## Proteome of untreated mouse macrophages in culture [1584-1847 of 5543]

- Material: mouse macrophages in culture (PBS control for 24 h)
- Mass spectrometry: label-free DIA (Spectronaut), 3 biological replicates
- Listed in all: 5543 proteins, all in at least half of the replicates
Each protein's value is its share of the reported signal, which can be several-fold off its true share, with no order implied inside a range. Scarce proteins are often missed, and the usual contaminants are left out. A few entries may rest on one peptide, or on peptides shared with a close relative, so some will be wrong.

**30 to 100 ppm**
- Aaas – Aladin
- Abcc1 – Multidrug resistance-associated protein 1
- Acad8 – Isobutyryl-CoA dehydrogenase, mitochondrial
- Aco1 – Cytoplasmic aconitate hydratase
- Actbl2 – Beta-actin-like protein 2
- Adam10 – Disintegrin and metalloproteinase domain-containing protein 10
- Adpgk – ADP-dependent glucokinase
- Ahcyl1 – S-adenosylhomocysteine hydrolase-like protein 1
- Akr1c13 – Aldo-keto reductase family 1 member C13
- Ap3m1 – AP-3 complex subunit mu-1
- Apeh – Acylamino-acid-releasing enzyme
- Apoo – MICOS complex subunit Mic26
- App – Amyloid-beta precursor protein
- Arf6 – ADP-ribosylation factor 6
- Arfgap2 – ADP-ribosylation factor GTPase-activating protein 2
- Arl1 – ADP-ribosylation factor-like protein 1
- Asl – Argininosuccinate lyase
- Aup1 – Lipid droplet-regulating VLDL assembly factor AUP1
- B4galt1 – Beta-1,4-galactosyltransferase 1
- Baiap2 – BAR/IMD domain-containing adapter protein 2
- Bcat2 – Branched-chain-amino-acid aminotransferase, mitochondrial
- Bcl2l1 – Bcl-2-like protein 1
- Bloc1s5 – Biogenesis of lysosome-related organelles complex 1 subunit 5
- Btf3 – Transcription factor BTF3
- C1qb – Complement C1q subcomponent subunit B
- C4b – Complement C4-B
- Casp1 – Caspase-1
- Cbr3 – Carbonyl reductase [NADPH] 3
- Ccz1 – Vacuolar fusion protein CCZ1 homolog
- Cd180 – CD180 antigen
- Cdk1 – Cyclin-dependent kinase 1
- Cdkn1b – Cyclin-dependent kinase inhibitor 1B
- Cdv3 – Protein CDV3
- Chil3 – Chitinase-like protein 3
- Chmp1a – Charged multivesicular body protein 1a
- Chmp3 – Charged multivesicular body protein 3
- Chmp6 – Charged multivesicular body protein 6
- Cisd1 – CDGSH iron-sulfur domain-containing protein 1
- Ckap5 – Cytoskeleton-associated protein 5
- Cnih4 – Protein cornichon homolog 4
- Cnot1 – CCR4-NOT transcription complex subunit 1
- Cnpy4 – Protein canopy homolog 4
- Commd10 – COMM domain-containing protein 10
- Commd3 – COMM domain-containing protein 3
- Commd9 – COMM domain-containing protein 9
- Comtd1 – Catechol O-methyltransferase domain-containing protein 1
- Cpsf2 – Cleavage and polyadenylation specificity factor subunit 2
- Cpt1a – Carnitine O-palmitoyltransferase 1, liver isoform
- Cryl1 – Lambda-crystallin homolog
- Csrp1 – Cysteine and glycine-rich protein 1
- Cstf2 – Cleavage stimulation factor subunit 2
- Ctbp2 – C-terminal-binding protein 2
- Ctbs – Di-N-acetylchitobiase
- Cul2 – Cullin-2
- Cuta – Protein CutA
- Cyp51a1 – Lanosterol 14-alpha demethylase
- Dennd4c – DENN domain-containing protein 4C
- Dhcr7 – 7-dehydrocholesterol reductase
- Dhrs4 – Dehydrogenase/reductase SDR family member 4
- Dnaja3 – DnaJ homolog subfamily A member 3, mitochondrial
- Dnajc10 – DnaJ homolog subfamily C member 10
- Dpf2 – Zinc finger protein ubi-d4
- Drg2 – Developmentally-regulated GTP-binding protein 2
- Ecpas – Proteasome adapter and scaffold protein ECM29
- Edf1 – Endothelial differentiation-related factor 1
- Eif1ax – Eukaryotic translation initiation factor 1A, X-chromosomal
- Eif2b4 – Translation initiation factor eIF2B subunit delta
- Eif3i – Eukaryotic translation initiation factor 3 subunit I
- Eif3m – Eukaryotic translation initiation factor 3 subunit M
- Elmo1 – Engulfment and cell motility protein 1
- Emc3 – ER membrane protein complex subunit 3
- Endod1 – Endonuclease domain-containing 1 protein
- Ensa – Alpha-endosulfine
- Entpd1 – Ectonucleoside triphosphate diphosphohydrolase 1
- Eps15l1 – Epidermal growth factor receptor substrate 15-like 1
- Ero1b – ERO1-like protein beta
- Esyt2 – Extended synaptotagmin-2
- Exoc3 – Exocyst complex component 3
- Exoc4 – Exocyst complex component 4
- Exosc4 – Exosome complex component RRP41
- F13a1 – Coagulation factor XIII A chain
- Fhod1 – FH1/FH2 domain-containing protein 1
- Filip1l – Filamin A-interacting protein 1-like
- Fip1l1 – Pre-mRNA 3'-end-processing factor FIP1
- Flot2 – Flotillin-2
- G3bp2 – Ras GTPase-activating protein-binding protein 2
- Gatd3 – Glutamine amidotransferase-like class 1 domain-containing protein 3, mitochondrial
- Gatm – Glycine amidinotransferase, mitochondrial
- Gclc – Glutamate--cysteine ligase catalytic subunit
- Gdi1 – Rab GDP dissociation inhibitor alpha
- Git2 – ARF GTPase-activating protein GIT2
- Gmppb – Mannose-1-phosphate guanylyltransferase catalytic subunit beta
- Golga2 – Golgin subfamily A member 2
- Gorasp2 – Golgi reassembly-stacking protein 2
- Gtf3c1 – General transcription factor 3C polypeptide 1
- Gtpbp4 – GTP-binding protein 4
- H1-0 – Histone H1.0
- Hat1 – Histone acetyltransferase type B catalytic subunit
- Hccs – Holocytochrome c-type synthase
- Hibch – 3-hydroxyisobutyryl-CoA hydrolase, mitochondrial
- Hmgb3 – High mobility group protein B3
- Hnrnpll – Heterogeneous nuclear ribonucleoprotein L-like
- Hook3 – Protein Hook homolog 3
- Hspa4l – Heat shock 70 kDa protein 4L
- Htra2 – Serine protease HTRA2, mitochondrial
- Iba57 – Iron-sulfur cluster assembly factor IBA57, mitochondrial
- Idh3g – Isocitrate dehydrogenase [NAD] subunit gamma 1, mitochondrial
- Igbp1 – Immunoglobulin-binding protein 1
- Inpp5d – Phosphatidylinositol 3,4,5-trisphosphate 5-phosphatase 1
- Ipo9 – Importin-9
- Irf2bp1 – Interferon regulatory factor 2-binding protein 1
- Isg15 – Ubiquitin-like protein ISG15
- Itm2b – Integral membrane protein 2B
- Ivd – Isovaleryl-CoA dehydrogenase, mitochondrial
- Jpt1 – Jupiter microtubule associated homolog 1
- Jpt2 – Jupiter microtubule associated homolog 2
- Letm1 – Mitochondrial proton/calcium exchanger protein
- Lnpk – Endoplasmic reticulum junction formation protein lunapark
- Lrrc40 – Leucine-rich repeat-containing protein 40
- Lsm6 – U6 snRNA-associated Sm-like protein LSm6
- Luc7l3 – Luc7-like protein 3
- Mad2l1 – Mitotic spindle assembly checkpoint protein MAD2A
- Map1s – Microtubule-associated protein 1S
- Mat2b – Methionine adenosyltransferase 2 subunit beta
- Mbd2 – Methyl-CpG-binding domain protein 2
- Mesd – LRP chaperone MESD
- Metap1 – Methionine aminopeptidase 1
- Mfsd10 – Major facilitator superfamily domain-containing protein 10
- Mob1b – MOB kinase activator 1B
- Mocos – Molybdenum cofactor sulfurase
- Mpc2 – Mitochondrial pyruvate carrier 2
- Mrpl19 – Large ribosomal subunit protein bL19m
- Mrps34 – Small ribosomal subunit protein mS34
- Mrto4 – mRNA turnover protein 4 homolog
- Msh2 – DNA mismatch repair protein Msh2
- Mta3 – Metastasis-associated protein MTA3
- Mtx1 – Metaxin-1
- Myadm – Myeloid-associated differentiation marker
- Myef2 – Myelin expression factor 2
- Myo18a – Unconventional myosin-XVIIIa
- Myo9b – Unconventional myosin-IXb
- Napg – Gamma-soluble NSF attachment protein
- Naxd – ATP-dependent (S)-NAD(P)H-hydrate dehydratase
- Ncbp1 – Nuclear cap-binding protein subunit 1
- Ndufab1 – Acyl carrier protein, mitochondrial
- Ndufb5 – NADH dehydrogenase [ubiquinone] 1 beta subcomplex subunit 5, mitochondrial
- Ndufs3 – NADH dehydrogenase [ubiquinone] iron-sulfur protein 3, mitochondrial
- Nrdc – Nardilysin
- Nup107 – Nuclear pore complex protein Nup107
- Nup214 – Nuclear pore complex protein Nup214
- Nup58 – Nucleoporin p58/p45
- Nup98 – Nuclear pore complex protein Nup98-Nup96
- Opa1 – Dynamin-like GTPase OPA1, mitochondrial
- Oxsr1 – Serine/threonine-protein kinase OSR1
- P2rx4 – P2X purinoceptor 4
- Pcbd2 – Pterin-4-alpha-carbinolamine dehydratase 2
- Pdcd10 – Programmed cell death protein 10
- Pds5a – Sister chromatid cohesion protein PDS5 homolog A
- Pdxdc1 – Pyridoxal-dependent decarboxylase domain-containing protein 1
- Pes1 – Pescadillo homolog
- Pex1 – Peroxisomal ATPase PEX1
- Pex14 – Peroxisomal membrane protein PEX14
- Pfas – Phosphoribosylformylglycinamidine synthase
- Pfdn5 – Prefoldin subunit 5
- Pgm1 – Phosphoglucomutase-1
- Pgm2 – Phosphopentomutase
- Phf5a – PHD finger-like domain-containing protein 5A
- Pid1 – PTB-containing, cubilin and LRP1-interacting protein
- Pik3r1 – Phosphatidylinositol 3-kinase regulatory subunit alpha
- Pip4k2a – Phosphatidylinositol 5-phosphate 4-kinase type-2 alpha
- Pip4k2b – Phosphatidylinositol 5-phosphate 4-kinase type-2 beta
- Pitpnb – Phosphatidylinositol transfer protein beta isoform
- Pitrm1 – Presequence protease, mitochondrial
- Plod1 – Procollagen-lysine,2-oxoglutarate 5-dioxygenase 1
- Plod3 – Multifunctional procollagen lysine hydroxylase and glycosyltransferase LH3
- Plrg1 – Pleiotropic regulator 1
- Pmpca – Mitochondrial-processing peptidase subunit alpha
- Pmpcb – Mitochondrial-processing peptidase subunit beta
- Poglut1 – Protein O-glucosyltransferase 1
- Polr2a – DNA-directed RNA polymerase II subunit RPB1
- Ppid – Peptidyl-prolyl cis-trans isomerase D
- Ppih – Peptidyl-prolyl cis-trans isomerase H
- Ppp1r18 – Phostensin
- Ppp1r9b – Neurabin-2
- Ppp3cb – Serine/threonine-protein phosphatase 2B catalytic subunit beta isoform
- Prc1 – Protein regulator of cytokinesis 1
- Prpf6 – Pre-mRNA-processing factor 6
- Prpsap2 – Phosphoribosyl pyrophosphate synthase-associated protein 2
- Prrc1 – Protein PRRC1
- Psmd14 – 26S proteasome non-ATPase regulatory subunit 14
- Psmd8 – 26S proteasome non-ATPase regulatory subunit 8
- Ptgr3 – Prostaglandin reductase-3
- Rab35 – Ras-related protein Rab-35
- Rab3d – Ras-related protein Rab-3D
- Rad23a – UV excision repair protein RAD23 homolog A
- Rb1cc1 – RB1-inducible coiled-coil protein 1
- Rbm12 – RNA-binding protein 12
- Rbm25 – RNA-binding protein 25
- Rbms1 – RNA-binding motif, single-stranded-interacting protein 1
- Renbp – N-acylglucosamine 2-epimerase
- Rfc1 – Replication factor C subunit 1
- Rftn1 – Raftlin
- Rnf13 – E3 ubiquitin-protein ligase RNF13
- Rp2 – Protein XRP2
- Rpa2 – Replication protein A 32 kDa subunit
- Rpl29 – Large ribosomal subunit protein eL29
- Rpp30 – Ribonuclease P protein subunit p30
- Rufy1 – RUN and FYVE domain-containing protein 1
- S100a1 – Protein S100-A1
- Scamp1 – Secretory carrier-associated membrane protein 1
- Scarb1 – Scavenger receptor class B member 1
- Scfd1 – Sec1 family domain-containing protein 1
- Sdhaf2 – Succinate dehydrogenase assembly factor 2, mitochondrial
- Sephs1 – Selenide, water dikinase 1
- Sf3b4 – Splicing factor 3B subunit 4
- Skap2 – Src kinase-associated phosphoprotein 2
- Skic8 – Superkiller complex protein 8
- Slc25a10 – Mitochondrial dicarboxylate carrier
- Smap2 – Stromal membrane-associated protein 2
- Smarce1 – SWI/SNF-related matrix-associated actin-dependent regulator of chromatin subfamily E member 1
- Smc4 – Structural maintenance of chromosomes protein 4
- Snapin – SNARE-associated protein Snapin
- Snrpb2 – U2 small nuclear ribonucleoprotein B''
- Snrpd1 – Small nuclear ribonucleoprotein Sm D1
- Snw1 – SNW domain-containing protein 1
- Snx17 – Sorting nexin-17
- Snx6 – Sorting nexin-6
- Spag9 – C-Jun-amino-terminal kinase-interacting protein 4
- Spcs2 – Signal peptidase complex subunit 2
- Sptlc2 – Serine palmitoyltransferase 2
- Sqle – Squalene monooxygenase
- Srgap2 – SLIT-ROBO Rho GTPase-activating protein 2
- Srp68 – Signal recognition particle subunit SRP68
- Srp9 – Signal recognition particle 9 kDa protein
- Srpra – Signal recognition particle receptor subunit alpha
- Stag2 – Cohesin subunit SA-2
- Stat3 – Signal transducer and activator of transcription 3
- Stat6 – Signal transducer and transcription activator 6
- Stub1 – E3 ubiquitin-protein ligase CHIP
- Surf6 – Surfeit locus protein 6
- Syk – Tyrosine-protein kinase SYK
- Tacc1 – Transforming acidic coiled-coil-containing protein 1
- Tap2 – Antigen peptide transporter 2
- Tbca – Tubulin-specific chaperone A
- Tbxas1 – Thromboxane-A synthase
- Thoc2 – THO complex subunit 2
- Thrap3 – Thyroid hormone receptor-associated protein 3
- Tial1 – Nucleolysin TIAR
- Timm44 – Mitochondrial import inner membrane translocase subunit TIM44
- Tmx4 – Thioredoxin-related transmembrane protein 4
- Tomm40 – Mitochondrial import receptor subunit TOM40 homolog
- Tra2b – Transformer-2 protein homolog beta
- Trex1 – Three-prime repair exonuclease 1
- Ube2j1 – Ubiquitin-conjugating enzyme E2 J1
- Uchl3 – Ubiquitin carboxyl-terminal hydrolase isozyme L3
- Ugdh – UDP-glucose 6-dehydrogenase
- Vbp1 – Prefoldin subunit 3
- Vkorc1l1 – Vitamin K epoxide reductase complex subunit 1-like protein 1
- Vma22 – Vacuolar ATPase assembly protein VMA22
- Vps11 – Vacuolar protein sorting-associated protein 11 homolog
- Washc1 – WASH complex subunit 1
- Ybx3 – Y-box-binding protein 3
- Zc3hav1 – Zinc finger CCCH-type antiviral protein 1
- Zmpste24 – CAAX prenyl protease 1 homolog